Mus musculus Pga5 (Pepsin A-5) [Q9D106]

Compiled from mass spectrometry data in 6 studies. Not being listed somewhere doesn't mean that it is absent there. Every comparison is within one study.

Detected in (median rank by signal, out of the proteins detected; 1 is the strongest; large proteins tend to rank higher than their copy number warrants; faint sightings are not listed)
blood plasma [no. 1600 of 2400 (1 study)]
stomach [no. 4200 of 7700 (3 studies, 24 to 4600)]
kidney [no. 4600 of 6800 (1 study)]

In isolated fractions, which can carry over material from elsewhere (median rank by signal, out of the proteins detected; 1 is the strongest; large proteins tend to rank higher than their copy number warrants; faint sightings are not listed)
Engelbreth-Holm-Swarm sarcoma, extracellular matrix [no. 280 of 1600 (1 study)]